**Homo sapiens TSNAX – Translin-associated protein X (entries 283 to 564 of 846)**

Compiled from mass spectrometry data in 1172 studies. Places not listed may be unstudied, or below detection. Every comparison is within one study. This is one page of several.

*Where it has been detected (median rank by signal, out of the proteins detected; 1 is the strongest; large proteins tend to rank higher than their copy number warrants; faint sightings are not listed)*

- OCI-Ly1 cells — rank 2000 of 7900 (1 study)
- dermal interstitial fluid — rank 800 of 1300 (1 study)
- OKF6/TERT1 cells — rank 1400 of 4100 (1 study)
- OCI-AML3 cells — rank 1500 of 4300 (3 studies, 1000 to 1500)
- MIA PaCa-2 cells — rank 1800 of 6100 (9 studies, middle half 1700 to 2400)
- nasal secretions — rank 840 of 1400 (1 study)
- umbilical vein endothelial cells — rank 1700 of 5600 (4 studies, 1200 to 3200)
- CD4+ T cells — rank 1600 of 5300 (2 studies, 1300 to 2000)
- T cells — rank 1400 of 3900 (6 studies, 550 to 2900)
- SiHa cells (Homo sapiens with Human papillomavirus type 16) — rank 1400 of 3900 (1 study)
- BT40 cells — rank 1500 of 4600 (1 study)
- SW1463 cells — rank 2100 of 8600 (1 study)
- BLM cells — rank 2000 of 7700 (1 study)
- T-REx-293 cells — rank 1900 of 7100 (2 studies, 1500 to 2400)
- HepG2 cells — rank 1800 of 6400 (18 studies, middle half 1400 to 2200)
- NT2-D1 cells — rank 1600 of 4800 (1 study)
- midbrain organoids — rank 1500 of 4400 (2 studies, 1300 to 1800)
- A2780 cells — rank 1800 of 6100 (4 studies, 570 to 2300)
- A673 cells — rank 1800 of 5900 (2 studies, 1600 to 1900)
- hESC-derived organoids — rank 1900 of 7200 (1 study)
- PEER cells — rank 1300 of 3400 (1 study)
- CCRF-CEM cells — rank 1400 of 3600 (1 study)
- medulla oblongata — rank 1200 of 2900 (1 study)
- cultured adipocytes — rank 1800 of 6000 (1 study)
- MM.1S cells — rank 1700 of 5600 (8 studies, middle half 1500 to 2100)
- 92-1 cells — rank 1300 of 2900 (1 study)
- SK-MEL-2 cells — rank 1900 of 6600 (1 study)
- neural progenitor cells — rank 2000 of 7300 (3 studies, 850 to 2000)
- iPSC-derived midbrain dopaminergic neurons — rank 1900 of 6800 (2 studies, 1800 to 2100)
- NCI-H929 cells — rank 2100 of 8500 (1 study)
- LP-1 cells — rank 2100 of 8100 (1 study)
- JSQ-3 cells — rank 1300 of 3300 (1 study)
- lung — rank 1600 of 4700 (7 studies, 1200 to 3100)
- platelets — rank 1400 of 3500 (5 studies, 1200 to 2400)
- LPS141 cells — rank 1900 of 6600 (1 study)
- HSB-2 cells — rank 1400 of 3300 (1 study)
- T47D cells — rank 1500 of 4300 (8 studies, middle half 1300 to 1700)
- perirhinal cortex — rank 1600 of 4900 (1 study)
- MCF-7 cells — rank 1700 of 5200 (26 studies, middle half 1200 to 2100)
- A375 cells — rank 1800 of 6000 (13 studies, middle half 1300 to 2100)
- PeTa cells — rank 1400 of 3700 (1 study)
- SK-N-SH cells (Homo sapiens with Severe acute respiratory syndrome coronavirus 2) — rank 1600 of 4600 (1 study)
- LNCaP-abl cells — rank 1000 of 1900 (1 study)
- kidney tubulointerstitium — rank 2000 of 6800 (1 study)
- glioblastoma tumor — rank 1300 of 3100 (1 study)
- Hs 578T cells — rank 1800 of 5600 (2 studies, 1200 to 2400)
- mesenchymal stem cells — rank 1900 of 6300 (3 studies, 1600 to 2200)
- breast tumor — rank 1500 of 4100 (5 studies, 620 to 2100)
- SU-DIPGXIII cells — rank 1200 of 2600 (1 study)
- breast — rank 1800 of 5900 (3 studies, 1000 to 2300)
- T24 cells — rank 2100 of 7700 (2 studies, 2000 to 2200)
- NCI-H2030 cells — rank 1800 of 5600 (2 studies, 1400 to 2200)
- ALL-SIL cells — rank 1400 of 3300 (1 study)
- T2 cells — rank 1600 of 4700 (1 study)
- myoblasts (Homo sapiens with Zika virus) — rank 1400 of 3300 (1 study)
- colorectal tumor — rank 1700 of 5100 (4 studies, 1600 to 3700)
- HaCaT cells — rank 1700 of 4900 (6 studies, 1100 to 2300)
- lung adenocarcinoma cells — rank 2000 of 7100 (2 studies, 1500 to 2500)
- umbilical cord blood — rank 1100 of 2200 (1 study)
- Caco-2 cells (Homo sapiens with Severe acute respiratory syndrome coronavirus 2) — rank 1700 of 5100 (4 studies, 1200 to 2600)
- HFFF2 cells — rank 2000 of 6700 (1 study)
- iPSC-derived cardiac cells — rank 2000 of 6800 (1 study)
- iPSC-derived astrocytes (Homo sapiens with JC polyomavirus) — rank 2100 of 7600 (1 study)
- LM2 cells — rank 2100 of 7400 (1 study)
- P12-ICHIKAWA cells — rank 1400 of 3300 (1 study)
- VL-17A cells — rank 1900 of 6100 (1 study)
- hepatic progenitor cells — rank 1400 of 3400 (1 study)
- U-87 MG cells — rank 2100 of 7400 (3 studies, 1400 to 2400)
- skin — rank 1500 of 3700 (7 studies, 1100 to 2000)
- skeletal muscle myotubes — rank 1400 of 3400 (2 studies, 880 to 2000)
- HEL cells — rank 1800 of 5500 (1 study)
- bone marrow leukemic blasts — rank 1100 of 2200 (1 study)
- ARPE-19 cells — rank 2000 of 6600 (2 studies, 1900 to 2100)
- LUHMES cells — rank 1700 of 4700 (2 studies, 1100 to 2300)
- choroid plexus organoids — rank 2000 of 6300 (1 study)
- THP-1 macrophages — rank 1700 of 4800 (8 studies, middle half 1400 to 1900)
- bone marrow mesenchymal stromal cells — rank 1700 of 4800 (2 studies, 1200 to 2200)
- SCC13 cells — rank 1600 of 4400 (1 study)
- Caki-2 cells — rank 1400 of 3300 (1 study)
- left atrium — rank 1800 of 5300 (1 study)
- SCC61 cells — rank 1400 of 3300 (1 study)
- tonsil — rank 1700 of 5000 (1 study)
- pancreatic islets — rank 1700 of 4700 (3 studies, 1300 to 1800)
- BJ-5ta cells — rank 2000 of 6400 (1 study)
- bone marrow plasma cells — rank 1700 of 4900 (2 studies, 1200 to 2300)
- frontal cortex — rank 1600 of 4100 (3 studies, 1400 to 1700)
- adipocytes — rank 1500 of 3700 (2 studies, 1200 to 1900)
- oocytes — rank 1100 of 1900 (1 study)
- cancer-associated fibroblasts — rank 2000 of 6700 (2 studies, 2000 to 2100)
- endothelial cells — rank 1600 of 4300 (1 study)
- brainstem organoids — rank 1400 of 3000 (1 study)
- peripheral blood mononuclear cells — rank 1900 of 6100 (4 studies, 1400 to 2600)
- HCA2 fibroblasts — rank 1100 of 2000 (1 study)
- ECRF24 cells — rank 1400 of 3300 (1 study)
- acute myeloid leukemia cells — rank 1600 of 4300 (1 study)
- colon — rank 1700 of 4400 (6 studies, 1500 to 3100)
- lung tumor — rank 1700 of 4700 (5 studies, 1400 to 4500)
- internal thoracic artery endothelial cells — rank 1400 of 3000 (1 study)
- glioma stem cells — rank 2100 of 7000 (3 studies, 1500 to 2200)
- ovary — rank 1500 of 3600 (2 studies, 1000 to 2000)
- H4 neuroglioma cells — rank 1500 of 3500 (1 study)
- carotid artery — rank 1200 of 2200 (1 study)
- coronary artery endothelial cells — rank 1700 of 4700 (3 studies, 1300 to 2600)
- T-ALL cells — rank 2200 of 7500 (1 study)
- bladder cancer cell lines — rank 1800 of 4900 (1 study)
- neural stem cell spheroids — rank 1300 of 2600 (1 study)
- MFM223 and MDA-MB-231 cells — rank 2100 of 6900 (1 study)
- right atrium — rank 1800 of 5200 (2 studies)
- MDA-MB-231 cells — rank 1800 of 5000 (28 studies, middle half 1500 to 2000)
- Huh7 cells (Homo sapiens with Severe acute respiratory syndrome coronavirus 2) — rank 2000 of 5900 (2 studies, 1600 to 2300)
- osteosarcoma cells — rank 2200 of 7100 (1 study)
- iPSC-derived microglia — rank 2100 of 6500 (3 studies, 1900 to 2100)
- SK-BR-3 cells — rank 1900 of 5600 (3 studies, 1400 to 3100)
- MDA-MB-436 cells — rank 1000 of 1600 (1 study)
- SUP-T1 cells — rank 1300 of 2700 (2 studies, 1300 to 1400)
- endometrium — rank 1600 of 4000 (1 study)
- kidney organoids — rank 1600 of 3800 (2 studies, 910 to 2300)
- meningioma — rank 1200 of 2100 (1 study)
- NUGC cells — rank 1200 of 2200 (1 study)
- iPSC-derived cortical neurons — rank 1900 of 5500 (2 studies, 1200 to 2600)
- LS174T cells — rank 1800 of 4700 (2 studies, 1500 to 2000)
- pancreatic tumor — rank 2400 of 8200 (2 studies, 2200 to 2500)
- coronary artery smooth muscle cells — rank 1600 of 3600 (2 studies, 1400 to 1700)
- Huh7 cells — rank 2200 of 7300 (10 studies, middle half 2000 to 2900)
- HAP1 cells — rank 2200 of 7000 (12 studies, middle half 1600 to 2400)
- ERα-CALUX cells — rank 1800 of 4700 (1 study)
- NCI-H1568 cells — rank 2200 of 7200 (1 study)
- myoblasts — rank 1300 of 2700 (2 studies, 1300 to 1400)
- embryonic stem cells — rank 2200 of 7200 (5 studies, 1600 to 3000)
- HCT-15 cells — rank 2000 of 5900 (2 studies, 1900 to 2200)
- tumor interstitial fluid — rank 1200 of 2200 (1 study)
- NCI-H292 cells — rank 2000 of 6000 (1 study)
- Caco-2 cells — rank 1800 of 4900 (6 studies, 1100 to 2800)
- H4 cells — rank 1900 of 5100 (1 study)
- gingival fibroblasts (Homo sapiens with Human alphaherpesvirus 1) — rank 1900 of 5200 (1 study)
- hippocampus — rank 1700 of 4200 (3 studies, 1500 to 2900)
- exocrine pancreas — rank 2000 of 5800 (2 studies, 1800 to 2200)
- SK-N-BE(2)-C cells — rank 1800 of 4700 (1 study)
- gingival crevicular fluid (Homo sapiens with microbial community) — rank 1300 of 2500 (1 study)
- soleus muscle — rank 1600 of 3600 (1 study)
- HCCLM3 cells — rank 2000 of 5800 (1 study)
- THP-1 cells (Homo sapiens with Semliki Forest virus) — rank 1900 of 4900 (1 study)
- SK-OV-3 cells — rank 1800 of 4400 (4 studies, 1400 to 2400)
- SNU-423 cells — rank 2200 of 6600 (1 study)
- organotypic epidermis — rank 2200 of 6700 (1 study)
- cortical organoids — rank 1900 of 4900 (4 studies, 780 to 2700)
- jejunal enteroids — rank 2200 of 6700 (1 study)
- spleen — rank 1500 of 3200 (1 study)
- VCaP cells — rank 2100 of 6300 (2 studies, 1600 to 2700)
- MCF10A cells — rank 1800 of 4500 (8 studies, middle half 1600 to 1900)
- NCH82 cells — rank 1400 of 2600 (1 study)
- N/TERT keratinocytes — rank 1800 of 4700 (1 study)
- A549-ACE2 cells (Homo sapiens with Severe acute respiratory syndrome-related coronavirus) — rank 2000 of 5700 (1 study)
- esophagus — rank 2100 of 5900 (2 studies, 1500 to 2700)
- HFF-1 cells — rank 1800 of 4700 (4 studies, 1700 to 2200)
- aortic smooth muscle cells — rank 2000 of 5300 (1 study)
- SW48 cells — rank 1600 of 3400 (1 study)
- low-grade serous ovarian carcinoma cell lines — rank 2000 of 5500 (1 study)
- intermediate monocytes — rank 1700 of 4100 (1 study)
- MOLT-16 cells — rank 1600 of 3400 (1 study)
- LNCaP cells — rank 2100 of 6000 (7 studies, 1300 to 3200)
- activated CD4+ T cells — rank 1600 of 3400 (1 study)
- HUVEC — rank 2200 of 6500 (5 studies, 1800 to 3600)
- 2102Ep cells — rank 1600 of 3200 (1 study)
- thyroid gland — rank 1800 of 4100 (2 studies, 1200 to 2400)
- stem cell-derived cerebral organoids — rank 2100 of 5600 (1 study)
- 22Rv1 cells — rank 2000 of 5200 (7 studies, 1000 to 2500)
- trophectoderm-like cells — rank 2600 of 8600 (1 study)
- brain — rank 1900 of 4700 (5 studies, 760 to 2600)
- 1BR3-hTERT cells — rank 2400 of 7400 (1 study)
- U251 cells — rank 2100 of 5400 (3 studies, 1900 to 2200)
- giant cell tumor of bone cells — rank 2400 of 7000 (1 study)
- SW1990 cells — rank 2400 of 7000 (1 study)
- RCC4 cells — rank 2200 of 6300 (1 study)
- HPNE cells — rank 2000 of 4900 (1 study)
- pancreas — rank 1700 of 3600 (6 studies, 1200 to 4200)
- pluripotent stem cells — rank 2100 of 5600 (1 study)
- GAMG cells — rank 2400 of 7000 (2 studies, 2000 to 2800)
- nasal epithelium ALI culture — rank 1900 of 4300 (1 study)
- temporal cortex — rank 2000 of 4800 (2 studies, 1900 to 2100)
- gastric cancer cell lines — rank 2500 of 7500 (1 study)
- dermis — rank 1400 of 2500 (2 studies, 1000 to 1800)
- KYSE-270 cells — rank 2600 of 8300 (1 study)
- nasal epithelium ALI culture (Homo sapiens with Severe acute respiratory syndrome coronavirus 2) — rank 1900 of 4300 (1 study)
- adrenal medulla — rank 1400 of 2400 (1 study)
- brainstem — rank 1800 of 4000 (1 study)
- stem cell-derived islets — rank 2000 of 4700 (1 study)
- EGI-1 cells — rank 2200 of 5800 (1 study)
- JJN-3 cells — rank 2700 of 8400 (1 study)
- MRC-5 cells (Homo sapiens with Simian adenovirus Y25 with Severe acute respiratory syndrome coronavirus 2) — rank 2200 of 5900 (1 study)
- induced neurons — rank 2400 of 6700 (4 studies, 1200 to 2600)
- middle temporal gyrus — rank 1600 of 3200 (1 study)
- neural stem cells — rank 2700 of 8400 (2 studies, 2300 to 3000)
- HFFF2 cells (Homo sapiens with Human betaherpesvirus 5) — rank 2400 of 6800 (1 study)
- MEG-01 cells — rank 2500 of 7300 (2 studies, 2200 to 2800)
- keratinocytes — rank 1900 of 4100 (6 studies, 1400 to 2700)
- RC-K8 cells — rank 2600 of 7800 (1 study)
- kidney cortex — rank 2300 of 6200 (1 study)
- subcutaneous adipose tissue — rank 1800 of 3900 (3 studies, 1100 to 1800)
- osteoblasts — rank 2500 of 7100 (1 study)
- MKN cells — rank 1400 of 2200 (1 study)
- skull — rank 1900 of 4200 (2 studies, 1500 to 2300)
- olfactory neuroepithelial cells — rank 1600 of 2900 (1 study)
- HUVEC-CS cells — rank 2300 of 5900 (1 study)
- UPMM2 cells — rank 1600 of 3000 (1 study)
- honeycomb cyst airway — rank 1700 of 3500 (1 study)
- skeletal muscle fibers — rank 1400 of 2200 (1 study)
- AC16 cells (Homo sapiens with Severe acute respiratory syndrome coronavirus 2) — rank 2000 of 4400 (1 study)
- GP2d cells — rank 2300 of 6200 (1 study)
- urothelial tumoroids — rank 1800 of 3800 (1 study)
- microglia — rank 2500 of 7200 (1 study)
- pancreatic stroma — rank 2200 of 5300 (1 study)
- SK-N-SH cells (Homo sapiens with West Nile virus) — rank 1700 of 3200 (1 study)
- alveolar type 2 epithelial cells — rank 1500 of 2600 (1 study)
- OE33 cells — rank 2000 of 4600 (2 studies, 1800 to 2200)
- SU.86.86 cells — rank 2600 of 7900 (1 study)
- A431/CCKBR cells — rank 1800 of 3500 (1 study)
- valve interstitial cells — rank 2600 of 7600 (1 study)
- olfactory bulb — rank 1700 of 3000 (2 studies, 1300 to 2000)
- monocyte-derived macrophages — rank 2300 of 5700 (7 studies, 1300 to 4000)
- HPAC cells — rank 2400 of 6100 (1 study)
- AC16 cells — rank 2400 of 6500 (2 studies, 1900 to 2900)
- skin fibroblasts — rank 2000 of 4300 (8 studies, middle half 1600 to 2300)
- iPSC-derived podocytes — rank 1800 of 3400 (1 study)
- HEK293A cells — rank 2000 of 4400 (1 study)
- left ventricle — rank 2300 of 5600 (4 studies, 1700 to 3100)
- granulosa cells — rank 2100 of 4600 (3 studies, 620 to 2100)
- transplanted colon organoids — rank 2100 of 4700 (1 study)
- NCI-H660 cells — rank 3000 of 9500 (1 study)
- mitral valve — rank 1700 of 3000 (1 study)
- lentoid bodies — rank 2900 of 8700 (1 study)
- OVSAHO cells — rank 2200 of 5000 (1 study)
- podocytes — rank 1600 of 2700 (2 studies, 1200 to 2000)
- SeAx cells — rank 1800 of 3500 (1 study)
- PANC-1 and stellate cell co-culture — rank 1400 of 2200 (1 study)
- SK-N-SH cells (Homo sapiens with Japanese encephalitis virus) — rank 1700 of 3200 (1 study)
- colon mucosa — rank 1900 of 3700 (4 studies, 1500 to 2900)
- myocardium — rank 2400 of 6000 (1 study)
- dermal lymphatic endothelial cells — rank 2100 of 4600 (1 study)
- iPSC-derived cardiomyocyte differentiation culture — rank 2000 of 4400 (1 study)
- cerebral cortex — rank 2300 of 5500 (4 studies, 1800 to 2500)
- bone marrow mesenchymal progenitor cells — rank 1800 of 3500 (1 study)
- HFFF-TERT fibroblasts (Homo sapiens with human cytomegalovirus) — rank 2400 of 5800 (1 study)
- iris — rank 1600 of 2800 (1 study)
- naive pluripotent stem cells — rank 2000 of 4300 (1 study)
- HSMM-C3 cells — rank 2000 of 4100 (1 study)
- HFF-1 cells (Homo sapiens with Monkeypox virus) — rank 1700 of 3000 (1 study)
- fibroblasts — rank 2600 of 6800 (5 studies, 1300 to 3200)
- meninges — rank 1600 of 2800 (2 studies, 1200 to 2100)
- EBC-1 cells — rank 2600 of 7100 (1 study)
- dermal microvascular endothelial cells — rank 2600 of 6700 (2 studies, 2300 to 2800)
- liver metastasis — rank 2600 of 7000 (1 study)
- HFF-1 cells (Homo sapiens with Human betaherpesvirus 5) — rank 2200 of 5100 (1 study)
- A549 cells (Homo sapiens with Severe acute respiratory syndrome coronavirus 2) — rank 2100 of 4500 (3 studies, 2000 to 2300)
- SQ20B cells — rank 1800 of 3200 (1 study)
- adrenal gland — rank 2600 of 6900 (2 studies, 2100 to 3100)
- SK-N-SH cells — rank 1800 of 3300 (1 study)
- OMM2.5 cells — rank 1800 of 3400 (1 study)
- KGN cells — rank 2000 of 4100 (3 studies, 1700 to 3300)
- aortic endothelial cells — rank 2500 of 6100 (2 studies, 1900 to 3000)
- luminal progenitor cells — rank 2400 of 5800 (1 study)
- HMC3 cells — rank 2800 of 8100 (2 studies, 1900 to 3800)
- OE19 cells — rank 1800 of 3200 (1 study)
- sensorimotor cortex — rank 1800 of 3200 (1 study)
- ES-2 cells — rank 2200 of 4800 (1 study)
- Patu-T cells — rank 1700 of 2800 (1 study)
- SaOS-2 cells — rank 2700 of 7000 (1 study)
- epidermis of skin equivalent — rank 1900 of 3700 (1 study)
- SW480 and SW620 cells — rank 1900 of 3700 (1 study)
- iPSC-derived macrophages — rank 2700 of 7200 (2 studies, 2500 to 3000)
- DU145 cells — rank 2500 of 6200 (2 studies, 2000 to 3100)
- RH36 cells — rank 2100 of 4300 (1 study)
- CA1 region of hippocampus — rank 2300 of 5300 (1 study)
- kidney — rank 2000 of 3900 (5 studies, 1300 to 2500)
- white matter — rank 2300 of 5200 (2 studies, 2300 to 2400)
- UPMM3 cells — rank 1800 of 3200 (1 study)
- Capan-2 cells — rank 2300 of 4900 (1 study)
- SEM cells — rank 2900 of 8100 (1 study)
- heart left ventricle — rank 2700 of 6800 (2 studies)
- HepaRG cells — rank 1600 of 2400 (1 study)
- dermal fibroblasts — rank 2400 of 5300 (10 studies, middle half 1900 to 2600)
- H1792 cells — rank 1800 of 2900 (1 study)